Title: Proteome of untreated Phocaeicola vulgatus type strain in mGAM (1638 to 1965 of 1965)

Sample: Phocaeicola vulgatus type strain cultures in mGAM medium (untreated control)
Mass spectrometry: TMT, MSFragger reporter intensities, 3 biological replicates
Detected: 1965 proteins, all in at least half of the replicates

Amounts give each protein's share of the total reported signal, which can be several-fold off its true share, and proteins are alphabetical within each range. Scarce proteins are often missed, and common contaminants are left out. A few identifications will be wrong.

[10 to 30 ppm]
BVU_0055 (Putative chloride channel protein)
BVU_0058 (Drug efflux protein)
BVU_0070 (Putative lipoprotein)
BVU_0089 (Glycosyl hydrolase-like 10 domain-containing protein)
BVU_0106 (Putative outer membrane protein, probably involved in nutrient binding)
BVU_0132 (Glycoside hydrolase family 92)
BVU_0162 (Glycoside hydrolase family 2, candidate beta-glycosidase)
BVU_0168 (Tyrosine type site-specific recombinase)
BVU_0240 (Putative transcriptional regulator)
BVU_0337 (Putative methenyltetrahydrofolate cyclohydrolase)
BVU_0341 (Carbonic anhydrase)
BVU_0393 (Glycoside hydrolase family 2, candidate beta-glycosidase)
BVU_0423 (Uncharacterized protein)
BVU_0467 (DoxX family protein)
BVU_0490 (DUF4986 domain-containing protein)
BVU_0496 (Glycoside hydrolase family 51)
BVU_0525 (UDP-2,3-diacylglucosamine hydrolase)
BVU_0608 (Outer membrane protein beta-barrel domain-containing protein)
BVU_0622 (SusD/RagB family nutrient-binding outer membrane lipoprotein)
BVU_0623 (Putative outer membrane protein, probably involved in nutrient binding)
BVU_0687 (Glycosyltransferase family 26)
BVU_0716 (NYN domain-containing protein)
BVU_0736 (Alpha-galactosidase)
BVU_0744 (Putative outer membrane protein, probably involved in nutrient binding)
BVU_0761 (Putative amidase)
BVU_0771 (Putative oxidoreductase)
BVU_0875 (O-methyltransferase)
BVU_0881 (Magnesium chelatase, subunit ChlI)
BVU_0889 (Hemolysin hemolytic protein)
BVU_0949 (Peptidase M60 domain-containing protein)
BVU_0952 (CopG family transcriptional regulator)
BVU_1017 (Putative thioesterase)
BVU_1018 (3-oxoacyl-[acyl-carrier-protein] synthase)
BVU_1046 (Glycoside hydrolase family 29)
BVU_1061 (Glycosyltransferase family 9)
BVU_1074 (Glycosyltransferase family 2)
BVU_1121 (Peptidase)
BVU_1128 (Putative outer membrane protein, probably involved in nutrient binding)
BVU_1157 (Putative outer membrane protein, probably involved in nutrient binding)
BVU_1162 (Glycoside hydrolase family 3, candidate beta-glycosidase)
BVU_1202 (Chloramphenicol acetyltransferase)
BVU_1472 (Histidinol phosphatase and related hydrolase of the PHP family)
BVU_1494 (DUF1579 domain-containing protein)
BVU_1503 (Peptidase S8/S53 domain-containing protein)
BVU_1517 (NYN domain-containing protein)
BVU_1630 (Zeta toxin domain-containing protein)
BVU_1641 (Putative phosphoesterase)
BVU_1650 (Putative membrane peptidase)
BVU_1666 (Putative two-component system sensor histidine kinase/response regulator, hybrid)
BVU_1676 (DUF4934 domain-containing protein)
BVU_1677 (DUF3332 domain-containing protein)
BVU_1725 (Glycosyltransferase family 2)
BVU_1770 (GDSL-like Lipase/Acylhydrolase)
BVU_1796 (Putative phosphotransferase enzyme II, C component)
BVU_1816 (Two-component system sensor histidine kinase/response regulator, hybrid)
BVU_1825 (Penicillin-binding protein 2)
BVU_1863 (Multidrug efflux membrane fusion protein)
BVU_1892 (Phospholipase)
BVU_1902 (Outer membrane protein beta-barrel domain-containing protein)
BVU_1926 (Putative dolichol-P-glucose synthetase)
BVU_1932 (Lipoprotein)
BVU_1946 (N-acetyltransferase domain-containing protein)
BVU_1969 (Putative ABC transporter ATP-binding protein)
BVU_1978 (Putative disulphide-isomerase)
BVU_2007 (2-isopropylmalate synthase)
BVU_2048 (DUF1847 domain-containing protein)
BVU_2070 (ATP-dependent DNA helicase RecQ)
BVU_2115 (FRG domain-containing protein)
BVU_2157 (Putative outer membrane protein, probably involved in nutrient binding)
BVU_2266 (DUF4595 domain-containing protein)
BVU_2335 (UPF0145 protein BVU_2335)
BVU_2355 (histidine kinase)
BVU_2371 (Uncharacterized protein)
BVU_2426 (Transcriptional regulator)
BVU_2438 (MarR family transcriptional regulator)
BVU_2457 (Bacterial Pleckstrin homology domain-containing protein)
BVU_2468 (Uncharacterized protein)
BVU_2509 (Lipoprotein)
BVU_2540 (Peptidase S9 prolyl oligopeptidase catalytic domain-containing protein)
BVU_2588 (Two-component system response regulator)
BVU_2593 (DUF4251 domain-containing protein)
BVU_2604 (Putative transmembrane protein)
BVU_2635 (DUF4199 domain-containing protein)
BVU_2699 (Putative choloylglycine hydrolase)
BVU_2713 (Putative two-component system sensor histidine kinase)
BVU_2732 (Glycoside hydrolase family 28, candidate polygalacturonase)
BVU_2793 (Phosphate-selective porin O and P)
BVU_2809 (DUF6965 domain-containing protein)
BVU_2950 (Glycosyltransferase family 2)
BVU_2952 (Putative epimerase/dehydratase)
BVU_2957 (Rpn family recombination-promoting nuclease/putative transposase)
BVU_2973 (Putative acetyltransferase)
BVU_2974 (UPF0301 protein BVU_2974)
BVU_2985 (Two-component system response regulator)
BVU_3002 (Putative methyltransferase)
BVU_3014 (Uncharacterized protein)
BVU_3037 (Putative exonuclease/DNA polymerase III epsilon c)
BVU_3044 (Outer membrane protein beta-barrel domain-containing protein)
BVU_3088 (Transcriptional regulator)
BVU_3161 (YjgP/YjgQ family permease)
BVU_3169 (Putative ABC transporter ATP-binding protein)
BVU_3176 (Putative two-component system response regulator)
BVU_3190 (Transmembrane protein)
BVU_3211 (Putative transport protein)
BVU_3251 (histidine kinase)
BVU_3254 (Putative Nudix/MutT family protein)
BVU_3261 (Chloramphenicol acetyltransferase)
BVU_3272 (Glycine betaine-binding protein)
BVU_3284 (Putative integration host factor IHF alpha subunit)
BVU_3324 (DUF2461 domain-containing protein)
BVU_3367 (MarR family transcriptional regulator)
BVU_3385 (Uncharacterized protein)
BVU_3403 (Phosphoribosyltransferase)
BVU_3414 (EVE domain-containing protein)
BVU_3470 (TSCPD domain-containing protein)
BVU_3514 (Small heat shock protein)
BVU_3527 (Two-component system response regulator)
BVU_3609 (ABC transporter ATP-binding protein)
BVU_3744 (Putative ATP-dependent helicase)
BVU_3819 (YbbR-like domain-containing protein)
BVU_3833 (Two-component system sensor histidine kinase/response regulator, hybrid)
BVU_3918 (DNA primase/helicase)
BVU_3926 (Putative glycosyltransferase)
BVU_3927 (Glycosyltransferase family 4)
BVU_3955 (Nudix hydrolase domain-containing protein)
BVU_3957 (Putative glycosyltransferase)
BVU_4036 (Putative 4-hydroxy-2-ketovalerate aldolase)
BVU_4054 (Glycoside hydrolase family 51, candidate alpha-L-arabinofuranosidase)
BVU_4074 (Putative sulfatase)
BVU_4159 (Type I restriction enzyme EcoR124II specificity protein)
BVU_4162 (DUF1016 domain-containing protein)
BVU_4173 (TPR_REGION domain-containing protein)
coaX (Type III pantothenate kinase)
cobD (Cobalamin biosynthesis protein CobD)
dtd (D-aminoacyl-tRNA deacylase)
ispF (2-C-methyl-D-erythritol 2,4-cyclodiphosphate synthase)
miaA1 (tRNA dimethylallyltransferase 1)
mraZ (Transcriptional regulator MraZ)
murQ (N-acetylmuramic acid 6-phosphate etherase)
pgl (6-phosphogluconolactonase)
rimM (Ribosome maturation factor RimM)
rlmH (Ribosomal RNA large subunit methyltransferase H)
rnc (Ribonuclease 3)

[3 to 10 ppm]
BVU_0005 (7,8-dihydroneopterin aldolase)
BVU_0006 (Putative DNA repair photolyase)
BVU_0026 (Putative outer membrane protein, probably involved in nutrient binding)
BVU_0044 (Glycoside hydrolase family 16, candidate beta-glycosidase)
BVU_0061 (Putative cation efflux system protein)
BVU_0079 (Two-component system sensor histidine kinase/response regulator, hybrid)
BVU_0113 (TonB family protein)
BVU_0133 (Glycoside hydrolase family 97)
BVU_0151 (Glycoside hydrolase family 88 protein)
BVU_0179 (Beta-galactosidase)
BVU_0189 (Putative L-asparaginase)
BVU_0194 (Putative ABC transporter ATP-binding protein)
BVU_0264 (Transcriptional regulator)
BVU_0271 (Exodeoxyribonuclease 7 large subunit)
BVU_0273 (Multidrug export protein MepA)
BVU_0280 (Putative exported protein)
BVU_0329 (Putative histidine decarboxylase)
BVU_0348 (Biotin synthase)
BVU_0350 (Putative GTP-binding protein, putative GTPase)
BVU_0413 (UPF0246 protein BVU_0413)
BVU_0419 (Putative Na+/sulfate symporter)
BVU_0494 (Two-component system response regulator)
BVU_0509 (Glycoside hydrolase family 43)
BVU_0514 (DUF2264 domain-containing protein)
BVU_0570 (AAA+ ATPase domain-containing protein)
BVU_0588 (Putative transcriptional regulator)
BVU_0638 (Phosphoglycerate mutase family protein)
BVU_0735 (RNA polymerase ECF-type sigma factor)
BVU_0740 (Putative outer membrane protein, probably involved in nutrient binding)
BVU_0742 (Glycoside hydrolase family 2, candidate beta-glycosidase contains a CBM35 module)
BVU_0755 (Glycoside hydrolase family 92)
BVU_0765 (DUF4221 domain-containing protein)
BVU_0775 (Glycine zipper 2TM domain-containing protein)
BVU_0832 (Two-component system response regulator)
BVU_0862 (Regulatory protein RecX)
BVU_0890 (Glycosyl transferase family 1 domain-containing protein)
BVU_0948 (DUF1735 domain-containing protein)
BVU_0962 (DUF4116 domain-containing protein)
BVU_0990 (Putative gluconate kinase)
BVU_1010 (Histidine ammonia-lyase)
BVU_1024 (Outer membrane lipoprotein carrier protein LolA)
BVU_1029 (Glycosyltransferase family 2)
BVU_1032 (Putative choloylglycine hydrolase)
BVU_1036 (Uncharacterized protein)
BVU_1083 (Putative outer membrane protein, probably involved in nutrient binding)
BVU_1150 (Two-component system sensor histidine kinase/response regulator, hybrid)
BVU_1249 (tRNA-dihydrouridine synthase)
BVU_1259 (Signal peptidase I)
BVU_1294 (Transcriptional regulator)
BVU_1300 (Riboflavin biosynthesis protein)
BVU_1304 (Glycosyl hydrolase family 88)
BVU_1311 (D-alanyl-D-alanine dipeptidase)
BVU_1344 (Transmembrane protein)
BVU_1370 (Uncharacterized protein)
BVU_1377 (Phosphate-selective porin O and P)
BVU_1395 (Putative cell division protein)
BVU_1461 (Putative sortase and related acyltransferase)
BVU_1462 (DUF488 family protein)
BVU_1473 (Phosphotyrosine protein phosphatase I domain-containing protein)
BVU_1497 (Excisionase)
BVU_1504 (Putative ATPase)
BVU_1661 (HU domain-containing protein)
BVU_1709 (RNA polymerase ECF-type sigma factor)
BVU_1719 (Uracil DNA glycosylase superfamily protein)
BVU_1761 (Trk system K+ uptake protein TrkH)
BVU_1781 (Putative outer membrane protein, probably involved in nutrient binding)
BVU_1789 (Aldehyde dehydrogenase A)
BVU_1792 (Inverse autotransporter beta-domain domain-containing protein)
BVU_1798 (Pectinesterase)
BVU_1862 (Putative outer membrane protein TolC)
BVU_1864 (Putative membrane fusion protein)
BVU_1896 (Putative ADP-ribosylglycohydrolase)
BVU_1907 (Putative ATP-dependent exodeoxyribonuclease)
BVU_1910 (Transcriptional regulator)
BVU_1924 (Magnesium transporter MgtE)
BVU_1979 (Putative outer membrane protein, probably involved in nutrient binding)
BVU_1980 (Putative outer membrane protein, probably involved in nutrient binding)
BVU_1984 (DUF4861 domain-containing protein)
BVU_1985 (Glycoside hydrolase family 28)
BVU_2037 (TolC family protein)
BVU_2077 (Putative lipoprotein)
BVU_2089 (Two-component system sensor histidine kinase/response regulator, hybrid)
BVU_2093 (Transcriptional regulator)
BVU_2158 (Putative outer membrane protein, probably involved in nutrient binding)
BVU_2162 (Glycoside hydrolase family 2, candidate beta-glycosidase)
BVU_2167 (Putative outer membrane protein, probably involved in nutrient binding)
BVU_2222 (Putative thiol-disulfide oxidoreductase)
BVU_2226 (Two-component system sensor histidine kinase/response regulator, hybrid)
BVU_2233 (Putative para-aminobenzoate synthase component I)
BVU_2240 (Metal-dependent hydrolase)
BVU_2280 (UPF0313 protein BVU_2280)
BVU_2297 (DUF5131 family protein)
BVU_2322 (Nudix hydrolase domain-containing protein)
BVU_2344 (Putative ABC transporter permease component)
BVU_2351 (FtsX-like permease family protein)
BVU_2380 (Uncharacterized protein)
BVU_2385 (HTH domain-containing protein)
BVU_2580 (DUF3989 domain-containing protein)
BVU_2587 (ATPase)
BVU_2661 (Putative aldolase)
BVU_2690 (Putative outer membrane protein, probably involved in nutrient binding)
BVU_2710 (O-acetylhomoserine (Thiol)-lyase)
BVU_2720 (Transcriptional regulator)
BVU_2734 (Two-component system sensor histidine kinase, with response regulator receiver domain)
BVU_2902 (Putative membrane protein)
BVU_2917 (Polysaccharide lyase family 1)
BVU_2951 (2-C-methyl-D-erythritol 4-phosphate cytidylyltransferase)
BVU_2955 (Putative UDP-galactose 4-epimerase)
BVU_2986 (Two-component system sensor histidine kinase)
BVU_3004 (VWFA domain-containing protein)
BVU_3063 (Uncharacterized protein)
BVU_3083 (Precorrin-3B C17-methyltransferase)
BVU_3412 (Type I restriction-modification system S subunit)
BVU_3429 (Transcriptional regulator)
BVU_3433 (HTH cro/C1-type domain-containing protein)
BVU_3434 (Glutamine amidotransferase, class II/dipeptidase)
BVU_3436 (ABC transporter, permease protein)
BVU_3458 (HTH cro/C1-type domain-containing protein)
BVU_3460 (Glutathione peroxidase)
BVU_3463 (Putative two-component system sensor histidine kinase)
BVU_3483 (ATPase involved in chromosome partitioning)
BVU_3548 (Glutathionylspermidine synthase)
BVU_3577 (TolC family protein)
BVU_3578 (Uncharacterized protein)
BVU_3612 (BFN domain-containing protein)
BVU_3686 (Cell filamentation protein Fic)
BVU_3745 (PglZ domain-containing protein)
BVU_3769 (Putative rRNA methylase)
BVU_3777 (Arsenate reductase)
BVU_3785 (ATP-grasp domain-containing protein)
BVU_3788 (Choline-sulfatase)
BVU_3860 (Glycosyltransferase family 2)
BVU_3936 (Phosphate-specific transport system accessory protein PhoU)
BVU_3974 (Glycosyltransferase family 2)
BVU_4027 (Putative pyridoxal phosphate-dependent enzyme apparently involved in regulation of cell wall biogenesis)
BVU_4068 (YtxH domain-containing protein)
BVU_4070 (Uncharacterized protein)
BVU_4101 (Adenine DNA glycosylase)
BVU_4127 (HU domain-containing protein)
clpS (ATP-dependent Clp protease adapter protein ClpS)
dinB (DNA polymerase IV)
dnaA (Chromosomal replication initiator protein DnaA)
hppA (Putative K(+)-stimulated pyrophosphate-energized sodium pump)
mltG (Endolytic murein transglycosylase)
panD (Aspartate 1-decarboxylase)
ppk (Polyphosphate kinase)
queH (Epoxyqueuosine reductase QueH)
uvrC (UvrABC system protein C)

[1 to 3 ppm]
BVU_0007 (Glycosyltransferase family 2)
BVU_0049 (Competence protein)
BVU_0112 (Tetratricopeptide repeat protein)
BVU_0163 (Glycoside hydrolase family 2 protein)
BVU_0234 (Putative periplasmic protein)
BVU_0262 (Putative transport-related membrane protein)
BVU_0390 (Putative outer membrane protein, probably involved in nutrient binding)
BVU_0411 (Outer membrane protein beta-barrel domain-containing protein)
BVU_0461 (Winged helix DNA-binding domain-containing protein)
BVU_0503 (DNA repair and recombination protein, putative helicase)
BVU_0739 (Putative outer membrane protein, probably involved in nutrient binding)
BVU_0841 (Putative outer membrane protein, probably involved in nutrient binding)
BVU_1028 (DUF4221 domain-containing protein)
BVU_1267 (Two-component system sensor histidine kinase/response regulator, hybrid)
BVU_1403 (Cell division protein FtsL)
BVU_1620 (Tetratricopeptide repeat family protein)
BVU_1729 (Glycosyltransferase family 14)
BVU_1775 (RNA polymerase ECF-type sigma factor)
BVU_1903 (Cardiolipin synthase)
BVU_2165 (DUF4469 domain-containing protein)
BVU_2348 (Putative ABC transporter permease component)
BVU_2350 (ABC transporter permease)
BVU_2548 (Radical SAM core domain-containing protein)
BVU_2722 (Ribonuclease BN)
BVU_2729 (KamA family protein)
BVU_2730 (Six-hairpin glycosidase)
BVU_2731 (alpha-L-rhamnosidase)
BVU_3379 (Uncharacterized protein)
BVU_3667 (DUF3375 domain-containing protein)
BVU_3801 (Putative two-component system sensor kinase)
BVU_3882 (DUF4842 domain-containing protein)
BVU_4041 (Putative carbamoylphosphate synthase, large subunit)
BVU_4183 (Thioredoxin)

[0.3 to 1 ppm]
BVU_0304 (Putative outer membrane protein, probably involved in nutrient binding)
BVU_1030 (Putative exporter)
BVU_3342 (MATE family efflux transporter)
BVU_3427 (HNH nuclease domain-containing protein)